## Whole-cell proteome of Lactococcus lactis NZ9000 carrying an empty expression vector (rows 1–295 of 887)

Lactococcus lactis NZ9000 is a lactic acid bacterium widely used as a host for nisin-inducible protein expression. Here it carried an empty plasmid with a chloramphenicol resistance marker and was grown in GM17 medium with chloramphenicol and a low, sub-inhibitory dose of nisin, the inducer. It served as the control for strains producing NsrFP, a BceAB-type ABC transporter from Streptococcus agalactiae that confers resistance to nisin and other antibiotics that target the cell-wall precursor lipid II. Cells were broken with glass beads and the cleared lysate was analysed.

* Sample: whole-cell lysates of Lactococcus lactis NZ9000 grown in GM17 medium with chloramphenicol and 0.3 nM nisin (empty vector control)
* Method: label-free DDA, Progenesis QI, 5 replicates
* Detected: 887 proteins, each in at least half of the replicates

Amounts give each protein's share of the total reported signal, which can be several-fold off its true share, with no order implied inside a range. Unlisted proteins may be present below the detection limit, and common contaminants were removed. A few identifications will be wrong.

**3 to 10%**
* ADJ61021 (elongation factor Tu)
* ADJ61504 (glyceraldehyde 3-phosphate dehydrogenase)
* eno (phosphopyruvate hydratase)

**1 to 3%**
* ADJ60124 (pyruvate kinase)
* ADJ61136 (fructose-bisphosphate aldolase)
* ADJ61321 (putative peptidoglycan branched peptide synthesis protein)
* ADJ61522 (elongation factor G)
* ADJ61523 (30S ribosomal protein S7)
* pgk (phosphoglycerate kinase)
* rplA (50S ribosomal protein L1)
* rplM (50S ribosomal protein L13)
* rpsA (30S ribosomal protein S1)
* rpsD (30S ribosomal protein S4)
* rpsE (30S ribosomal protein S5)

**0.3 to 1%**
* ADJ59149 (phosphoenolpyruvate-protein phosphotransferase)
* ADJ59254 (inosine 5'-monophosphate dehydrogenase)
* ADJ59286 (putative flavoprotein)
* ADJ59406 (hypothetical protein)
* ADJ59511 (DNA-binding protein HU, histone-like protein)
* ADJ59596 (6-phosphogluconate dehydrogenase)
* ADJ59639 (long-chain acyl-CoA synthetase)
* ADJ59939 (hydroxymethylglutaryl-CoA synthase)
* ADJ59992 (ATP-dependent Clp protease)
* ADJ60123 (6-phosphofructokinase)
* ADJ60571 (hypothetical protein)
* ADJ60583 (formate--tetrahydrofolate ligase)
* ADJ60603 (UDP-glucose 6-dehydrogenase)
* ADJ60765 (3-oxoacyl-)
* ADJ60922 (F0F1 ATP synthase subunit beta)
* ADJ60924 (F0F1 ATP synthase subunit alpha)
* ADJ60959 (DNA-directed RNA polymerase subunit beta')
* ADJ61030 (cell division protein FtsZ)
* ADJ61276 (carbamate kinase)
* ADJ61323 (DNA-directed RNA polymerase subunit alpha)
* ADJ61399 (bifunctional acetaldehyde-CoA/alcohol dehydrogenase)
* ADJ61450 (glutamine synthetase)
* celA (6-phospho-beta-glucosidase)
* dnaK (molecular chaperone DnaK)
* gpmA (phosphoglyceromutase)
* guaA (GMP synthase)
* infB (translation initiation factor IF-2)
* ldh (L-lactate dehydrogenase)
* pgi (glucose-6-phosphate isomerase)
* proA (gamma-glutamyl phosphate reductase)
* rplB (50S ribosomal protein L2)
* rplC (50S ribosomal protein L3)
* rplD (50S ribosomal protein L4)
* rplE (50S ribosomal protein L5)
* rplF (50S ribosomal protein L6)
* rplJ (50S ribosomal protein L10)
* rplL (50S ribosomal protein L7/L12)
* rplN (50S ribosomal protein L14)
* rplO (50S ribosomal protein L15)
* rplP (50S ribosomal protein L16)
* rplQ (50S ribosomal protein L17)
* rplR (50S ribosomal protein L18)
* rplS (50S ribosomal protein L19)
* rplV (50S ribosomal protein L22)
* rpmA (50S ribosomal protein L27)
* rpoB (DNA-directed RNA polymerase subunit beta)
* rpsB (30S ribosomal protein S2)
* rpsC (30S ribosomal protein S3)
* rpsH (30S ribosomal protein S8)
* rpsI (30S ribosomal protein S9)
* rpsJ (30S ribosomal protein S10)
* rpsO (30S ribosomal protein S15)
* rpsP (30S ribosomal protein S16)
* rpsS (30S ribosomal protein S19)
* tig (trigger factor)
* tpiA (triosephosphate isomerase)
* tsf (elongation factor Ts)

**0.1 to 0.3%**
* ADJ59022 (DNA polymerase III subunit beta)
* ADJ59027 (GTP-dependent nucleic acid-binding protein EngD)
* ADJ59042 (transcriptional antiterminator)
* ADJ59091 (pyruvate dehydrogenase complex E2 component)
* ADJ59092 (pyruvate dehydrogenase E1 component beta subunit)
* ADJ59095 (glycerophosphoryl diester phosphodiesterase)
* ADJ59104 (ABC transporter ATP-binding protein)
* ADJ59198 (transcriptional repressor CodY)
* ADJ59257 (GTP-binding protein hflX)
* ADJ59311 (putative hippurate hydrolase)
* ADJ59316 (transcription accessory protein TEX)
* ADJ59389 (ATP-dependent RNA helicase)
* ADJ59419 (tyrosyl-tRNA synthetase)
* ADJ59421 (glutamyl aminopeptidase)
* ADJ59432 (Two-component response regulator)
* ADJ59499 (LacI family transcription regulator)
* ADJ59503 (multiple sugar-binding protein precursor)
* ADJ59536 (RNA polymerase sigma factor RpoD)
* ADJ59543 (ATP-dependent Clp protease ATP-binding subunit clpE)
* ADJ59552 (enoyl-(acyl carrier protein) reductase)
* ADJ59603 (phage integrase)
* ADJ59624 (ATP-dependent Clp protease ATP-binding subunit)
* ADJ59641 (formate acetyltransferase)
* ADJ59646 (pyruvate carboxylase)
* ADJ59715 (oligopeptide transport ATP-binding protein oppF)
* ADJ59765 (maltose phosphorylase)
* ADJ59766 (LacI family transcription regulator)
* ADJ59793 (proline dipeptidase)
* ADJ59794 (catabolite control protein A)
* ADJ59803 (ribokinase)
* ADJ59850 (major head protein)
* ADJ59858 (hypothetical protein)
* ADJ59880 (transketolase)
* ADJ59889 (metallo-beta-lactamase superfamily protein)
* ADJ59898 (gamma-glutamyl kinase)
* ADJ59979 (hypothetical protein)
* ADJ60021 (MarR family transcriptional regulator)
* ADJ60091 (cation-transporting ATPase)
* ADJ60118 (UTP-glucose-1-phosphate uridylyltransferase)
* ADJ60183 (glutamate synthase, large subunit)
* ADJ60194 (ribosomal large subunit pseudouridine synthase B)
* ADJ60282 (hypothetical protein)
* ADJ60347 (putative tellurium resistance protein)
* ADJ60349 (putative tellurite resistance protein)
* ADJ60350 (hypothetical protein)
* ADJ60447 (putative di/Tri-peptide transport system permease protein)
* ADJ60452 (GTP-binding protein LepA)
* ADJ60456 (ABC transporter permease)
* ADJ60460 (nicotinate phosphoribosyltransferase)
* ADJ60495 (hypothetical protein)
* ADJ60501 (redox-sensing transcriptional repressor Rex)
* ADJ60503 (glucosamine--fructose-6-phosphate aminotransferase)
* ADJ60522 (DNA topoisomerase IV subunit A)
* ADJ60525 (putative isochorismatase)
* ADJ60530 (ribonucleotide-diphosphate reductase subunit alpha)
* ADJ60557 (PTS system, fructose specific IIBC components)
* ADJ60569 (hypothetical protein)
* ADJ60577 (thioredoxin reductase)
* ADJ60589 (phosphopentomutase)
* ADJ60592 (teichoic acid biosynthesis protein F)
* ADJ60605 (hypothetical protein)
* ADJ60691 (dipeptidase PepV)
* ADJ60727 (ribose-phosphate pyrophosphokinase)
* ADJ60736 (chromosome segregation protein SMC)
* ADJ60748 (Methionyl-tRNA synthetase)
* ADJ60760 (acetyl-CoA carboxylase carboxyl transferase subunit alpha)
* ADJ60762 (acetyl-CoA carboxylase biotin carboxylase subunit)
* ADJ60796 (RecJ-like protein)
* ADJ61007 (tRNA uridine 5-carboxymethylaminomethyl modification enzyme GidA)
* ADJ61017 (ribose-phosphate pyrophosphokinase)
* ADJ61025 (cell division initiation protein)
* ADJ61039 (aminopeptidase C)
* ADJ61056 (phage tail component)
* ADJ61126 (putative 6-phosphogluconolactonase)
* ADJ61129 (S-adenosylmethionine synthetase)
* ADJ61198 (UDP-glucose 4-epimerase)
* ADJ61210 (rRNA (guanine-N1-)-methyltransferase)
* ADJ61262 (GTP-binding protein TypA/BipA-like protein)
* ADJ61296 (x-prolyl-dipeptidyl aminopeptidase)
* ADJ61379 (prolyl-tRNA synthetase)
* ADJ61436 (RpiR family transcriptional regulator)
* ADJ61465 (glucose-6-phosphate 1-dehydrogenase)
* ADJ61486 (ATP-dependent DNA helicase RecG)
* alaS (alanyl-tRNA synthetase)
* argS (arginyl-tRNA synthetase)
* asnC (asparaginyl-tRNA synthetase)
* aspS (aspartyl-tRNA synthetase)
* clpX (ATP-dependent protease ATP-binding subunit ClpX)
* coaD (phosphopantetheine adenylyltransferase)
* deoD (purine nucleoside phosphorylase)
* engA (GTP-binding protein EngA)
* fabZ ((3R)-hydroxymyristoyl-ACP dehydratase)
* gatA (aspartyl/glutamyl-tRNA amidotransferase subunit A)
* gatB (aspartyl/glutamyl-tRNA amidotransferase subunit B)
* glmU (bifunctional N-acetylglucosamine-1-phosphate uridyltransferase/glucosamine-1-phosphate acetyltransferase)
* groEL (chaperonin GroEL)
* gyrB (DNA gyrase subunit B)
* ileS (isoleucyl-tRNA synthetase)
* leuS (leucyl-tRNA synthetase)
* lysS (lysyl-tRNA synthetase)
* pheT (phenylalanyl-tRNA synthetase subunit beta)
* pyrG (CTP synthetase)
* recA (recombinase A)
* rplK (50S ribosomal protein L11)
* rplU (50S ribosomal protein L21)
* rplW (50S ribosomal protein L23)
* rpmB (50S ribosomal protein L28)
* rpmE2 (50S ribosomal protein L31 type B)
* rpmF (50S ribosomal protein L32)
* rpsF (30S ribosomal protein S6)
* rpsL (30S ribosomal protein S12)
* rpsM (30S ribosomal protein S13)
* rpsN (30S ribosomal protein S14)
* rpsQ (30S ribosomal protein S17)
* rpsT (30S ribosomal protein S20)
* thrS (threonyl-tRNA synthetase)
* ulaA (ascorbate-specific PTS system enzyme IIC)
* upp (uracil phosphoribosyltransferase)
* valS (valyl-tRNA synthetase)

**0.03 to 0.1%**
* ADJ59033 (transcription-repair coupling factor)
* ADJ59039 (hypoxanthine phosphoribosyltransferase)
* ADJ59040 (putative cell division protein)
* ADJ59090 (dihydrolipoamide dehydrogenase)
* ADJ59093 (pyruvate dehydrogenase E1 component alpha subunit)
* ADJ59146 (preprotein translocase subunit SecA)
* ADJ59227 (dihydroxyacetone kinase-like kinase)
* ADJ59231 (glucose-1-phosphate thymidylyltransferase)
* ADJ59234 (dTDP-glucose 4,6-dehydratase)
* ADJ59249 (UDP-galactopyranose mutase)
* ADJ59259 (putative RNA-binding protein containing KH domain)
* ADJ59290 (ABC transporter ATP-binding and permease protein)
* ADJ59294 (S-ribosylhomocysteinase)
* ADJ59295 (aldo/keto reductase family oxidoreductase)
* ADJ59321 (putative Zn-dependent hydrolase)
* ADJ59345 (ABC-type multidrug transport system, ATPase and permease component)
* ADJ59377 (alkyl hydroperoxide reductase subunit C)
* ADJ59385 (peptide/nickel transport system permease protein)
* ADJ59424 (phenylalanyl-tRNA synthetase beta chain)
* ADJ59447 (superoxide dismutase)
* ADJ59462 (multiple sugar-binding transport ATP-binding protein)
* ADJ59463 (NifJ protein)
* ADJ59532 (UDP-N-acetylglucosamine 1-carboxyvinyltransferase)
* ADJ59545 (glyceraldehyde 3-phosphate dehydrogenase)
* ADJ59588 (methionine aminopeptidase)
* ADJ59607 (glycosyl transferase)
* ADJ59625 (putative sigma 54 modulation protein)
* ADJ59709 (hypothetical protein)
* ADJ59742 (seryl-tRNA synthetase)
* ADJ59748 (PTS system, mannose-specific IIAB components)
* ADJ59790 (putative N6-adenine-specific DNA methylase)
* ADJ59891 (signal recognition particle protein)
* ADJ59906 (carbamoyl phosphate synthase small subunit)
* ADJ59941 (MvaA protein)
* ADJ59953 (dipeptidase)
* ADJ59998 (hypoxanthine phosphoribosyltransferase)
* ADJ60018 (hypothetical protein)
* ADJ60019 (hypothetical protein)
* ADJ60158 (para-aminobenzoate synthase component I)
* ADJ60179 (glutamate decarboxylase)
* ADJ60181 (branched-chain amino acid aminotransferase)
* ADJ60278 (putative ABC transporter ATP-binding protein)
* ADJ60299 (putative exoribonuclease R)
* ADJ60304 (acetolactate synthase)
* ADJ60316 (hypothetical protein)
* ADJ60332 (dihydropteroate synthase)
* ADJ60423 (putative secreted protein)
* ADJ60470 (hypothetical protein)
* ADJ60546 (FNR like protein A)
* ADJ60564 (heat shock protein GrpE)
* ADJ60625 (ABC transporter ATP-binding protein)
* ADJ60640 (hypothetical protein)
* ADJ60672 (DNA repair protein recN)
* ADJ60750 (putative acetyltransferase)
* ADJ60810 (naphthoate synthase)
* ADJ60833 (ABC transporter ATP-binding and permease protein)
* ADJ60858 (aminopeptidase P)
* ADJ60872 (Phosphate transport system regulator)
* ADJ60903 (3-phosphoshikimate 1-carboxyvinyltransferase)
* ADJ60918 (glutamine ABC transporter permease and substrate binding protein)
* ADJ60963 (putative neutral endopeptidase O2)
* ADJ60971 (peptidase T)
* ADJ60973 (putative manganese-dependent inorganic pyrophosphatase)
* ADJ60996 (ATP-dependent helicase dinG-like protein)
* ADJ61001 (50S ribosomal protein L20)
* ADJ61015 (polynucleotide phosphorylase/polyadenylase)
* ADJ61092 (hypothetical protein)
* ADJ61113 (phage integrase)
* ADJ61114 (putative 20-kDa protein)
* ADJ61125 (phosphodiesterase)
* ADJ61130 (cyclopropane-fatty-acyl-phospholipid synthase)
* ADJ61135 (N-acetylmuramoyl-L-alanine amidase)
* ADJ61168 (adenylosuccinate synthetase)
* ADJ61212 (putative abortive phage resistance)
* ADJ61253 (S1 RNA-binding domain-containing protein)
* ADJ61268 (glucokinase)
* ADJ61270 (non-heme iron-binding ferritin)
* ADJ61279 (ornithine carbamoyltransferase)
* ADJ61280 (arginine deiminase)
* ADJ61286 (hypothetical protein)
* ADJ61395 (septation ring formation regulator EzrA)
* ADJ61440 (single-stranded DNA-binding protein)
* ADJ61470 (asparagine synthase)
* ADJ61482 (ribosomal small subunit pseudouridine synthase A)
* ADJ61508 (hypothetical protein)
* adk (adenylate kinase)
* ddl (D-alanyl-alanine synthetase A)
* engB (ribosome biogenesis GTP-binding protein YsxC)
* eutD (phosphotransacetylase)
* glmM (phosphoglucosamine mutase)
* gltX (glutamyl-tRNA synthetase)
* glyA (serine hydroxymethyltransferase)
* glyS (glycyl-tRNA synthetase subunit beta)
* gpsA (NAD(P)H-dependent glycerol-3-phosphate dehydrogenase)
* infC (translation initiation factor IF-3)
* murB (UDP-N-acetylenolpyruvoylglucosamine reductase)
* murC (UDP-N-acetylmuramate--L-alanine ligase)
* purH (bifunctional phosphoribosylaminoimidazolecarboxamide formyltransferase/IMP cyclohydrolase)
* pyrH (uridylate kinase)
* rplI (50S ribosomal protein L9)
* rpmD (50S ribosomal protein L30)
* rpsU (30S ribosomal protein S21)
* trmE (tRNA modification GTPase TrmE)
* uvrA (excinuclease ABC subunit A)
* xerS (site-specific tyrosine recombinase XerS)

Glycolytic enzymes lead the list, with enolase, glyceraldehyde 3-phosphate dehydrogenase, pyruvate kinase, phosphoglycerate kinase and fructose-bisphosphate aldolase near the top alongside elongation factors Tu and G and many ribosomal proteins. L-lactate dehydrogenase also ranks high, as expected for a homofermentative bacterium that turns glucose into lactate.